ETNPPL (Ethanolamine-phosphate phospho-lyase), Homo sapiens

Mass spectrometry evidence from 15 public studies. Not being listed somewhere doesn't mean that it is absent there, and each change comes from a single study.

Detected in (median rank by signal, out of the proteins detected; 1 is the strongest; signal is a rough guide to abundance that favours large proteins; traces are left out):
- liver  no. 2500 of 5700 (6 studies, 78 to 3300)
- hepatocytes  no. 2500 of 5200 (1 study)
- hESC-derived organoids  no. 3000 of 7200 (1 study)
- hippocampus  no. 3200 of 4700 (2 studies, 2800 to 3700)
- white matter  no. 4000 of 6900 (1 study)

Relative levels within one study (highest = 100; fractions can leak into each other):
- Huh7 cells 100, SNU-387 cells 82, PH5CH hepatocytes 64, HuH-6 cells 34, down to PLC/PRF/5 cells 11
- Huh7 cells 100, SNU-387 cells 82, PH5CH cells 64, PH5CM-LTb1 cells 63, down to PLC/PRF/5 cells 11

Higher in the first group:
- 3D spheroids of primary human hepatocytes | serum-free substitute vs fetal bovine serum at seeding, 1 week culture | 1.7× (n=4)
- 3D spheroids of primary human hepatocytes | serum-free substitute vs fetal bovine serum at seeding, 2 weeks culture | quantified only in Serum-free week 2 (n=4)

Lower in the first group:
- primary human hepatocytes in culture | interleukin-6 plus diclofenac vs interleukin-6 alone (6 h) | 1.7× (n=3)

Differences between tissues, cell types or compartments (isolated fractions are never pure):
- Homo sapiens | HepG2 cells vs PH5CH hepatocytes | 2.4× lower (n=3)
- Homo sapiens | HLE cells vs PH5CH hepatocytes | 3.4× lower (n=3)